Title: Phosphosite changes in mouse embryonic stem cells after 4 h of etoposide [1-216 of 1298]

Mouse embryonic stem cells were SILAC-labelled and treated for 4 h with etoposide at a dose that halves viability, or mock-treated, and their phosphopeptides were enriched and quantified. Etoposide traps topoisomerase II on DNA, producing double-strand breaks. These breaks activate the ATM and ATR kinases and the checkpoint that halts the cell cycle.

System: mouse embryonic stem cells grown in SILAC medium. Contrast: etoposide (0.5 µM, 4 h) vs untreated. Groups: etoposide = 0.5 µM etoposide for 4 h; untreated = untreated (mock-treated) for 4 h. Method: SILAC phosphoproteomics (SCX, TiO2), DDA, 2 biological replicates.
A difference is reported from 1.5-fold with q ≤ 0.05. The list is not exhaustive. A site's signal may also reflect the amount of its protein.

Of 6634 phosphorylation sites compared, 546 were higher and 752 lower in “etoposide” than in “untreated”.

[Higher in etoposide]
Symbol	Residue	Protein id	Factor	Replicates agreeing
Chek2	S383	Q9Z265	30-fold	2/2
Mdc1	T916	Q5PSV9	24-fold	2/2
Mdc1	S918	Q5PSV9	19-fold	2/2
Adnp2	S1162	Q8CHC8	17-fold	2/2
Znf281	S805	Q99LI5	16-fold	2/2
Trmt5	T487	Q9D0C4	16-fold	2/2
Nbn	S486	Q9R207	16-fold	2/2
Ogfr	S618	Q99PG2	16-fold	2/2
Myef2	S16	Q8C854	15-fold	2/2
Wtap	S256	Q9ER69	15-fold	2/2
Kif20b	S649	Q80WE4	15-fold	2/2
Slc4a1ap	S478	E9Q1Q0	14-fold	2/2
Dffa	S217	O54786	14-fold	2/2
Mdc1	S176	Q5PSV9	14-fold	2/2
Brca1	S1422	P48754	13-fold	2/2
Bod1l	S1685	E9Q6J5	13-fold	2/2
Gins2	S182	Q9D600	13-fold	2/2
Ppp1r7	S12	Q3UM45	12-fold	2/2
Cggbp1	S164	Q8BHG9	12-fold	2/2
Tmpo	T314	Q61029-3	12-fold	2/2
Ensa	S2	P60840	11-fold	2/2
Mcm6	S762	P97311	11-fold	2/2
Chek2	T391	Q9Z265	11-fold	2/2
Bud23	S219	Q9CY21	10-fold	2/2
Lmtk2	T986	Q3TYD6	10-fold	2/2
Chek2	S540	Q9Z265	10-fold	2/2
Mapk14	S2	P47811	9.8-fold	2/2
Dbi	S2	P31786	9.7-fold	2/2
Ppm1g	S201	Q61074	9.6-fold	2/2
Rbbp7	S3	Q60973	9.6-fold	2/2
Dppa4	S24	Q8CCG4	9.2-fold	2/2
Rsf1	S528	E9PWW9	8.9-fold	2/2
Mcm6	S13	P97311	8.8-fold	2/2
Wdhd1	S898	E9QPB3	8.8-fold	2/2
Mdm2	S163	P23804	8.8-fold	2/2
Numa1	S270	E9Q7G0	8.6-fold	2/2
Phf14	S929	Q9D4H9	8.6-fold	2/2
Tp53bp1	S989	P70399	8.4-fold	2/2
Srrm2	S1354	Q8BTI8	8.4-fold	2/2
Mdm2	S185	P23804	8.2-fold	2/2
Zc3h11a	S108	Q6NZF1	8.1-fold	2/2
Ube2c	S3	Q9D1C1	8-fold	2/2
Mcm6	S704	P97311	7.9-fold	2/2
Set	S62	Q9EQU5	7.9-fold	2/2
Smc1a	S966	Q9CU62	7.8-fold	2/2
Mdm2	S183	P23804	7.5-fold	2/2
Utp14b	S445	Q6EJB6	7.5-fold	2/2
Ercc3	S34	P49135	7.5-fold	2/2
Zc3hc1	S328	Q80YV2	7.4-fold	2/2
Fosl1	S267	P48755	7.4-fold	2/2
Zbtb44	S135	Q8R0A2	7.3-fold	2/2
Bid	S78	P70444	7.2-fold	2/2
Chd1	S1396	P40201	7.2-fold	2/2
Atf7ip	S501	Q7TT18	7.1-fold	2/2
Bcl7a	S207	Q9CXE2	7.1-fold	2/2
Tp53bp1	S523	P70399	6.9-fold	2/2
Mdm2	S161	P23804	6.6-fold	2/2
Smc1a	S957	Q9CU62	6.6-fold	2/2
Pafah1b2	S2	Q61206	6.5-fold	2/2
Zbtb7a	S141	O88939	6.4-fold	2/2
Pabpn1	S91	Q8CCS6	6.4-fold	2/2
Srrm1	S814	Q52KI8	6.4-fold	2/2
Ogt	S20	Q8CGY8	6.1-fold	2/2
Pnn	S380	O35691	6.1-fold	2/2
Trp53	S309	I7HIK9	6.1-fold	2/2
Hmga1	S44	P17095	6-fold	2/2
Znf593	S98	Q9DB42	6-fold	2/2
Tpr	S2118	F6ZDS4	5.8-fold	2/2
Atm	S1987	Q62388	5.8-fold	2/2
Topbp1	S863	Q6ZQF0	5.7-fold	2/2
Mcm7	S321	Q61881	5.7-fold	2/2
Rsf1	S350	E9PWW9	5.7-fold	2/2
Hspbap1	S412	Q8BK58	5.7-fold	2/2
Brca1	S219	P48754	5.7-fold	2/2
Fancg	S15	Q9EQR6	5.6-fold	2/2
Nsmce4a	S373	G3XA30	5.6-fold	2/2
Ptms	S2	Q9D0J8	5.5-fold	2/2
Hspbap1	S406	Q8BK58	5.5-fold	2/2
Srrm2	S1194	Q8BTI8	5.4-fold	2/2
Rad50	S635	P70388	5.4-fold	2/2
Cops3	S410	O88543	5.4-fold	2/2
Atm	S1895	Q62388	5.3-fold	2/2
Ncapd2	S1300	Q8K2Z4	5.2-fold	2/2
Tp53bp1	S1756	P70399	5.1-fold	2/2
Chd1l	S559	Q9CXF7	5.1-fold	2/2
Ambra1	S641	A2AH22	5.1-fold	2/2
Rnh1	S2	Q91VI7	5.1-fold	2/2
Pus7	S40	Q91VU7	5-fold	2/2
Atxn10	S430	P28658	5-fold	2/2
Srrm2	S1209	Q8BTI8	5-fold	2/2
Ubqln4	S313	Q99NB8	5-fold	2/2
Ppp1r13l	S102	Q5I1X5	4.8-fold	2/2
Anln	S659	Q8K298	4.8-fold	2/2
Ywhae	S233	P62259	4.6-fold	2/2
Hp1bp3	S144	Q3TEA8	4.5-fold	2/2
Flcn	S302	Q8QZS3	4.5-fold	2/2
Clp1	S344	Q99LI9	4.5-fold	2/2
Tp53bp1	S298	P70399	4.4-fold	2/2
Brca1	S790	P48754	4.3-fold	2/2
Smtn	S340	Q921U8	4.3-fold	2/2
Taf1c	T802	Q6PDZ2	4.3-fold	2/2
Paxip1	S2	Q6NZQ4	4.2-fold	2/2
Kat6a	S472	Q8BZ21	4.2-fold	2/2
Smchd1	S7	Q6P5D8	4.2-fold	2/2
Abcf3	S83	Q8K268	4.2-fold	2/2
Dnmt3b	S179	O88509	4-fold	2/2
Tp53bp1	T305	P70399	4-fold	2/2
Smarcad1	S298	Q04692	4-fold	2/2

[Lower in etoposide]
Gene name	Residue	Accession	Factor	Replicates agreeing
Cep78	S658	Q6IRU7	330-fold	2/2
Hexim2	S13	Q3TVI4	15-fold	2/2
Kif20a	S865	P97329	11-fold	2/2
Nolc1	T613	E9Q5C9	11-fold	2/2
Cdca2	S122	Q14B71	11-fold	2/2
Kif20a	T855	P97329	11-fold	2/2
Kif20a	S864	P97329	11-fold	2/2
Mybbp1a	S1329	Q7TPV4	10-fold	2/2
Blm	S1416	O88700	10-fold	2/2
Rsl1d1	S326	Q8BVY0	9.9-fold	2/2
Nup133	S27	Q8R0G9	9.8-fold	2/2
Nup133	T28	Q8R0G9	9.8-fold	2/2
Nup133	T26	Q8R0G9	9.8-fold	2/2
Arhgap11a	S840	Q80Y19	9.6-fold	2/2
Utf1	S171 and/or S172	Q6J1H4	9.6-fold	2/2
Ncl	T99	P09405	9.4-fold	2/2
Ahctf1	S2202	Q8CJF7	9.4-fold	2/2
Nup35	S100	Q8R4R6	9.3-fold	2/2
Rsl1d1	T407	Q8BVY0	9.2-fold	2/2
Cdca7	S154	Q9D0M2	8.6-fold	2/2
Mybbp1a	T1277	Q7TPV4	8.4-fold	2/2
Nusap1	T323	Q9ERH4	8.4-fold	2/2
Rbm7	S137	Q9CQT2	8.3-fold	2/2
Ankhd1	T2320	E9Q1M6	8-fold	2/2
Dmtn	T114	Q9WV69	7.8-fold	2/2
Znf518b	S259 and/or S262	B2RRE4	7.7-fold	2/2
Phldb1	S335	Q6PDH0	7.7-fold	2/2
Mki67	S1469	E9PVX6	7.6-fold	2/2
Klf2	T243	Q60843	7.5-fold	2/2
Map7	S219	O88735	7.5-fold	2/2
Npm1	S252	Q61937	7.4-fold	2/2
Mki67	S2934	E9PVX6	7.3-fold	2/2
Dync1li1	S421	Q8R1Q8	7.2-fold	2/2
Ptpn14	S594	Q62130	7.2-fold	2/2
Ppp1r14b	S32	Q62084	7.2-fold	2/2
Macf1	S7255	E9QA63	7.1-fold	2/2
L1td1	T501	Q587J6	7.1-fold	2/2
Mdc1	S1443	Q5PSV9	7-fold	2/2
Gtse1	T107	Q8R080	6.9-fold	2/2
Slain2	S48	Q8CI08	6.9-fold	2/2
Cdk5rap2	S1689	Q8K389	6.9-fold	2/2
Rrm2	T33	P11157	6.7-fold	2/2
Klf2	S247	Q60843	6.7-fold	2/2
Ung	S12	P97931	6.7-fold	2/2
Tmem194	S317	E9Q6Z3	6.7-fold	2/2
Ubr5	S110	Q80TP3	6.6-fold	2/2
Numa1	S1751	E9Q7G0	6.5-fold	2/2
Meioc	S850	A2AG06	6.5-fold	2/2
Nacc1	T209	Q7TSZ8	6.5-fold	2/2
Klf2	T171 and/or S175	Q60843	6.5-fold	2/2
Tet1	T1056	Q3URK3	6.5-fold	2/2
Srrm2	T2241	Q8BTI8	6.4-fold	2/2
Nolc1	T610	E9Q5C9	6.4-fold	2/2
Snrpc	S17	Q62241	6.4-fold	2/2
Dlgap5	S620	Q8K4R9	6.3-fold	2/2
Hmga1	T53	P17095	6.3-fold	2/2
Prrc2a	T995	Q7TSC1	6.3-fold	2/2
Bptf	S1984	E9Q6A7	6.2-fold	2/2
Ercc6l	S864	Q8BHK9	6.2-fold	2/2
Pola1	T225	P33609	6.1-fold	2/2
Racgap1	T577	Q9WVM1	6.1-fold	2/2
Tp53bp1	S1096	P70399	6-fold	2/2
Hmga1	S36	P17095	6-fold	2/2
Numa1	S1844	E9Q7G0	6-fold	2/2
Pum1	S807	Q80U78	6-fold	2/2
Rsl1d1	T399	Q8BVY0	6-fold	2/2
Prrc2a	S2114	Q7TSC1	5.8-fold	2/2
Smcr8	S488	Q3UMB5	5.7-fold	2/2
Ndc1	S434	Q8VCB1	5.7-fold	2/2
Map7	T277	O88735	5.6-fold	2/2
Gtse1	S541	Q8R080	5.6-fold	2/2
Pdlim1	S130	O70400	5.6-fold	2/2
Tet1	S950	Q3URK3	5.6-fold	2/2
Hmmr	S20	Q00547	5.5-fold	2/2
Numa1	T1758	E9Q7G0	5.5-fold	2/2
Ftsj3	S668	Q9DBE9	5.5-fold	2/2
Mki67	S2545	E9PVX6	5.4-fold	2/2
Phf3	S282	B2RQG2	5.4-fold	2/2
Ncoa3	S850	O09000	5.4-fold	2/2
Capn15	S345	Q9JLG8	5.3-fold	2/2
Cnot2	S242	Q8C5L3	5.3-fold	2/2
Fsaf1	S267	Q8CIL4	5.3-fold	2/2
Ncapd2	T1329	Q8K2Z4	5.3-fold	2/2
Slain2	S234	Q8CI08	5.1-fold	2/2
Atpaf1	S39	Q811I0	5.1-fold	2/2
Ccdc137	S237	Q8R0K4	5.1-fold	2/2
Rsl1d1	T360	Q8BVY0	5-fold	2/2
Yap1	T346	P46938	4.9-fold	2/2
Kpna2	S62	P52293	4.9-fold	2/2
Arhgap11a	S481	Q80Y19	4.9-fold	2/2
FAM120A	T989	Q6A0A9	4.9-fold	2/2
Dnmt1	S15	P13864	4.9-fold	2/2
Ddx3x	S594	Q62167	4.9-fold	2/2
Pno1	T13	Q9CPS7	4.9-fold	2/2
Incenp	S766	Q9WU62	4.8-fold	2/2
Q8C3W1	S37	Q8C3W1	4.8-fold	2/2
Atxn2l	S304	Q7TQH0	4.8-fold	2/2
Gtse1	T420	Q8R080	4.8-fold	2/2
Nifk	T257	Q91VE6	4.7-fold	2/2
Map1b	T1277	P14873	4.7-fold	2/2
Hmgxb4	S118	Q80Y32	4.7-fold	2/2
Ptk2	T13	P34152	4.6-fold	2/2
Cdca2	S886	Q14B71	4.6-fold	2/2
Pola1	T204	P33609	4.6-fold	2/2
Cgn	S142	P59242	4.6-fold	2/2
Ssh1	S963	Q76I79	4.6-fold	2/2
Nr0b1	S55	Q61066	4.5-fold	2/2
Vps37a	S18	Q8CHS8	4.5-fold	2/2

Among the increased sites are double-strand break signalling proteins such as Chk2 (S383, T391, S540), Mdc1, Nbn and Brca1. Many decreased sites lie on mitotic and proliferation proteins, including Kif20a, Mki67, Nusap1, Cdca2 and cyclin B2, which fits a checkpoint-driven block in cell cycle progression. Reduced phosphorylation of nucleolar proteins such as nucleolin, Nolc1 and Rsl1d1 is also prominent.